Title: Homo sapiens INTS14 – Integrator complex subunit 14 (entries 1 to 196 of 392)

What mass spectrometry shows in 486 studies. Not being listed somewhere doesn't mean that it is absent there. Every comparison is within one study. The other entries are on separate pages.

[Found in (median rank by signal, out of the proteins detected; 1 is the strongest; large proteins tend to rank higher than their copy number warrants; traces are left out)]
  soleus muscle | #1200 of 5800 (1 study)
  SU.86.86 cells | #1800 of 7900 (1 study)
  tumor pericytes | #1500 of 5600 (1 study)
  KYSE-270 cells | #1900 of 8300 (1 study)
  COR-L24 cells | #1900 of 8500 (1 study)
  H1792 cells | #1300 of 2900 (1 study)
  RC-K8 cells | #2100 of 7800 (1 study)
  SCaBER cells | #1800 of 5400 (1 study)
  HBLAK cells | #1200 of 2400 (1 study)
  TT cells | #2500 of 8100 (1 study)
  1321N1 cells | #2900 of 11000 (1 study)
  OCI-Ly1 cells | #2500 of 7900 (1 study)
  JJN-3 cells | #2600 of 8400 (1 study)
  SK-MEL-28 cells | #3000 of 11000 (1 study)
  LS1034 cells | #2700 of 7900 (1 study)
  VM-Cub-1 cells | #1500 of 2400 (1 study)
  A549 cells (Homo sapiens with Human adenovirus C serotype 5) | #2300 of 5600 (1 study)
  cultured breast cell line | #2600 of 6900 (1 study)
  451Lu cells | #1900 of 4000 (1 study)
  Ewing sarcoma xenograft tumors (Homo sapiens with Mus musculus) | #2300 of 5600 (1 study)
  cancer cell lines | #2600 of 6900 (2 studies, 2400 to 2800)
  K029A cells | #2600 of 6600 (1 study)
  RCC4 cells | #2500 of 6300 (1 study)
  UM-UC-3 cells | #2100 of 4100 (2 studies, 1600 to 2600)
  KM12L4a cells | #2500 of 5600 (1 study)
  bladder cancer cell lines | #2300 of 4900 (1 study)
  NT2-D1 cells | #2300 of 4800 (1 study)
  cervical squamous cell carcinoma cells | #2700 of 6300 (1 study)
  peripheral blood leukocytes | #2200 of 4100 (1 study)
  AsPC-1 cells | #2500 of 5300 (2 studies, 2000 to 3000)
  OMM2.5 cells | #2000 of 3400 (1 study)
  mammary epithelial and breast cancer cell lines | #2300 of 4300 (1 study)
  SET-2 cells | #2700 of 5900 (1 study)
  T-REx-293 cells | #3300 of 8900 (1 study)
  Caco-2 cells | #3000 of 7100 (2 studies, 2200 to 3800)
  NCI-H929 cells | #3300 of 8500 (1 study)
  OCI cells | #1900 of 2900 (1 study)
  bone marrow plasma cells | #2700 of 5900 (1 study)
  acute myeloid leukemia cells | #2300 of 4300 (1 study)
  NCI-H1568 cells | #3000 of 7200 (1 study)
  Kasumi-1 cells | #2600 of 5200 (2 studies, 1900 to 3200)
  NB4 cells | #2500 of 4900 (2 studies, 2200 to 2900)
  peripheral blood leukemia cells | #2700 of 5600 (3 studies, 2400 to 2800)
  MDA-MB-231-LM2 cells | #2700 of 5600 (1 study)
  Panc 10.05 cells | #2700 of 5500 (1 study)
  PC-3 cells | #3100 of 7500 (4 studies, 2600 to 4600)
  HEL92.1.7 cells | #2800 of 5800 (1 study)
  MM.1S cells | #2800 of 5900 (7 studies, 2000 to 3900)
  C-28/I2 cells | #2300 of 3800 (1 study)
  A549 cells | #3000 of 6900 (17 studies, middle half 2800 to 4000)
  naive T cells | #2700 of 5400 (1 study)
  JeKo-1 cells | #2700 of 5500 (1 study)
  mobilized peripheral blood CD34+ cells | #3300 of 8300 (1 study)
  K562 cells | #3000 of 6900 (16 studies, middle half 2700 to 3500)
  VCaP cells | #2900 of 6300 (2 studies, 2700 to 3100)
  MIA PaCa-2 cells | #3000 of 6500 (6 studies, 2100 to 4600)
  RPE-1 cells | #2500 of 4600 (1 study)
  ML-2 cells | #2800 of 5800 (1 study)
  BxPC-3 cells | #2200 of 3400 (2 studies, 2100 to 2200)
  1BR3-hTERT cells | #3200 of 7400 (1 study)
  iPSC-derived neurons | #3200 of 7500 (2 studies, 2600 to 3800)
  NCI-H660 cells | #3600 of 9500 (1 study)
  Ramos cells | #2800 of 5500 (2 studies, 2600 to 3000)
  neural progenitor cells | #3100 of 6700 (2 studies, 2800 to 3400)
  PANC-1 cells | #3200 of 7200 (4 studies, 2600 to 4000)
  KM12 cells | #3100 of 6700 (1 study)
  A673 cells | #3000 of 6300 (1 study)
  U937 cells | #2800 of 5400 (6 studies, 1900 to 3300)
  PL-21 cells | #2900 of 5700 (1 study)
  TEX cells | #3100 of 6800 (1 study)
  lymphoma cell lines | #3700 of 9100 (1 study)
  HFFF-TERT fibroblasts (Homo sapiens with human cytomegalovirus) | #2900 of 5800 (1 study)
  AMO-1 cells | #2800 of 5300 (1 study)
  U2OS cells | #3100 of 6400 (13 studies, middle half 2600 to 4000)
  SW620 cells | #3100 of 6700 (4 studies, 1800 to 3800)
  leukemic stem/progenitor cells | #3400 of 7800 (1 study)
  MDA-MB-415 cells | #2500 of 4000 (1 study)
  HEK293 cells | #3200 of 7000 (34 studies, middle half 2600 to 3900)
  SK-BR-3 cells | #2900 of 5600 (1 study)
  peripheral blood AML blasts | #2900 of 5500 (1 study)
  osteosarcoma cells | #3300 of 7100 (1 study)
  HL-60 cells | #2900 of 5700 (3 studies, 2100 to 3700)
  monocytes | #2300 of 3400 (1 study)
  KBM-7 cells | #3400 of 7500 (1 study)
  MOLT-4 cells | #3100 of 6100 (1 study)
  KM12C cells | #3200 of 6800 (1 study)
  HEK293T cells (Homo sapiens with Severe acute respiratory syndrome coronavirus 2) | #2800 of 5200 (1 study)
  HT-1080 cells | #3600 of 8200 (3 studies, 2800 to 3700)
  HMy2.C1R cells | #3500 of 7700 (1 study)
  SKOV3-IP1 cells | #3100 of 6300 (1 study)
  RD cells | #3500 of 7700 (2 studies, 3200 to 3800)
  EA.hy926 cells | #3500 of 7900 (2 studies, 3100 to 3900)
  diffuse intrinsic pontine glioma cells | #2400 of 3800 (1 study)
  HEK293T cells | #3100 of 6000 (32 studies, middle half 2500 to 3700)
  granulosa cells | #2700 of 4600 (1 study)
  SUM159PT cells | #3000 of 5600 (3 studies, 2800 to 4100)
  N/TERT-1 keratinocytes | #3300 of 6900 (1 study)
  RS4;11 cells | #3000 of 5800 (1 study)
  HMC3 cells | #3600 of 8100 (2 studies, 3200 to 4000)
  induced neurons | #3300 of 7000 (2 studies, 1800 to 4900)
  T2 cells | #2700 of 4700 (1 study)
  iPSC-derived neuronal cells | #3500 of 7600 (1 study)
  induced pluripotent stem cells | #3500 of 7800 (9 studies, middle half 3400 to 4000)
  LS180 cells | #4200 of 11000 (1 study)
  testis | #3000 of 5700 (1 study)
  KG-1 cells | #3100 of 6000 (1 study)
  A549-ACE2 cells (Homo sapiens with Severe acute respiratory syndrome coronavirus 2) | #3000 of 5400 (2 studies, 2500 to 3400)
  cultured cancer cells | #3700 of 8300 (1 study)
  RH36 cells | #2700 of 4300 (1 study)
  MelJuSo cells | #3300 of 6700 (1 study)
  OVCAR-3 cells | #3800 of 8700 (2 studies, 2800 to 4800)
  HCC1937 cells | #2600 of 4100 (1 study)
  WaGa cells (Homo sapiens with Merkel cell polyomavirus) | #2600 of 4200 (1 study)
  glioma stem cells | #3800 of 8500 (2 studies, 3400 to 4100)
  iPSC-derived neural cells | #3700 of 8300 (1 study)
  ME-1 cells | #3100 of 5800 (1 study)
  DLD-1 cells | #3900 of 8900 (3 studies, 3400 to 5100)
  A549-ACE2 cells | #3000 of 5400 (2 studies, 2600 to 3400)
  melanoma | #3600 of 7400 (2 studies, 3000 to 4100)
  HaCaT cells | #3800 of 8400 (3 studies, 3500 to 4900)
  HEK293A cells | #2700 of 4400 (1 study)
  KM12SM cells | #3400 of 6700 (1 study)
  SW480 cells | #3500 of 6900 (7 studies, 2600 to 4400)
  KG-1a cells | #3200 of 6000 (1 study)
  HFFF-TERT fibroblasts (Homo sapiens with Human betaherpesvirus 5) | #3500 of 7000 (2 studies, 3200 to 3700)
  OCI-AML3 cells | #3000 of 5200 (2 studies, 2400 to 3600)
  A375R cells | #3100 of 5600 (1 study)
  OPM-2 cells | #3800 of 8100 (1 study)
  OCI-AML2 cells | #3200 of 6100 (1 study)
  embryoid bodies | #4100 of 9500 (1 study)
  prostate cancer organoids | #3500 of 7100 (1 study)
  LP-1 cells | #3800 of 8100 (1 study)
  HCT116 cells | #3300 of 6200 (20 studies, middle half 2900 to 3800)
  PLB-985 cells | #3200 of 5900 (1 study)
  iPSC-derived dopaminergic neurons | #3900 of 8800 (1 study)
  HAP1 cells | #3500 of 7100 (10 studies, middle half 3000 to 4000)
  EOL-1 cells | #3200 of 5900 (1 study)
  iPSC-derived cardiac cells | #3500 of 6800 (1 study)
  T47D cells | #3300 of 6200 (2 studies, 2900 to 3800)
  head and neck squamous cell carcinoma tumor | #4100 of 9200 (1 study)
  BT-474 cells | #3300 of 6100 (3 studies, 2900 to 4500)
  SK-N-BE(2) cells (Homo sapiens with Human alphaherpesvirus 3) | #3200 of 5600 (1 study)
  urothelial cells (Homo sapiens with BK polyomavirus) | #3700 of 7500 (1 study)
  Flp-In 293 cells | #3700 of 7700 (1 study)
  OECM-1 cells | #3500 of 6700 (1 study)
  SaOS-2 cells | #3600 of 7000 (1 study)
  SK-MEL-239 cells | #2900 of 4700 (1 study)
  CD34+ bone marrow cells | #2700 of 4100 (1 study)
  urothelial cells | #3700 of 7500 (1 study)
  NCI-H2030 cells | #3400 of 6200 (1 study)
  Jurkat cells | #3500 of 6800 (11 studies, middle half 2900 to 4100)
  MD55A3 cells | #3800 of 7700 (1 study)
  neutrophils | #2700 of 3900 (2 studies, 2000 to 3400)
  SH-SY5Y cells | #4000 of 8400 (9 studies, middle half 3300 to 4800)
  A375 cells | #3400 of 6200 (9 studies, middle half 2900 to 3700)
  iPSC-derived astrocytes | #3400 of 6100 (2 studies, 3300 to 3400)
  embryonic stem cells | #3700 of 7200 (5 studies, 3200 to 5000)
  CD34+ hematopoietic stem/progenitor cells | #3600 of 7000 (1 study)
  Calu-3 cells | #3700 of 7400 (1 study)
  MEG-01 cells | #3700 of 7300 (2 studies, 3200 to 4300)
  giant cell tumor of bone cells | #3700 of 7000 (1 study)
  A549-hACE2 cells (Homo sapiens with Severe acute respiratory syndrome coronavirus 2) | #3600 of 6700 (1 study)
  iPSC-derived cardiomyocytes | #3500 of 6200 (3 studies, 3300 to 4100)
  A431 cells | #3900 of 8000 (2 studies, 3100 to 4700)
  UT-7 cells | #3400 of 5900 (1 study)
  OV81.2 cells | #3700 of 7200 (1 study)
  A549-hACE2 cells | #3600 of 6700 (1 study)
  MOLM-13 cells | #3900 of 7600 (2 studies, 3400 to 4300)
  GP2d cells | #3500 of 6200 (1 study)
  TIG-3 cells | #3600 of 6700 (1 study)
  LNCaP cells | #3600 of 6600 (3 studies, 3200 to 4100)
  keratinocytes | #2900 of 4200 (1 study)
  Ewing sarcoma cells | #3800 of 7300 (1 study)
  A549-ACE2 cells (Homo sapiens with Severe acute respiratory syndrome-related coronavirus) | #3400 of 5700 (1 study)
  D283 Med cells | #4400 of 9600 (1 study)
  HFFF2 cells | #3700 of 6700 (1 study)
  HT-29 cells | #4300 of 9100 (3 studies, 3800 to 5300)
  SW1990 cells | #3800 of 7000 (1 study)
  MM6 cells | #3500 of 5900 (1 study)
  organotypic epidermis | #3700 of 6700 (1 study)
  293T cells | #3900 of 7600 (1 study)
  AML blasts | #3400 of 5800 (2 studies, 2500 to 4300)
  MCF-7 cells | #3700 of 6600 (15 studies, middle half 3300 to 3800)
  HCT-15 cells | #3300 of 5400 (1 study)
  293T cells (Homo sapiens with Severe acute respiratory syndrome coronavirus 2) | #3900 of 7600 (1 study)
  MEL202 R625G-DEG cells | #4000 of 7900 (1 study)
  blood neutrophils | #3000 of 4400 (2 studies, 2600 to 3400)
  Calu-3 cells (Homo sapiens with Severe acute respiratory syndrome coronavirus 2) | #3900 of 7400 (2 studies, 3800 to 4000)
  Caco-2 cells (Homo sapiens with Severe acute respiratory syndrome coronavirus 2) | #3600 of 6100 (2 studies, 3200 to 3900)
  SK-N-BE(2)-C cells | #3100 of 4700 (1 study)
  NALM-6 cells | #4100 of 8100 (1 study)
  MDA-MB-468 cells | #4100 of 8200 (2 studies, 3200 to 5000)
  PSN1 cells | #4300 of 8900 (1 study)
  MDA-MB-231 cells | #4000 of 7700 (7 studies, 2200 to 4400)
  RKO cells | #3900 of 7100 (4 studies, 2800 to 4000)
  iPSC-derived macrophages | #4400 of 9100 (1 study)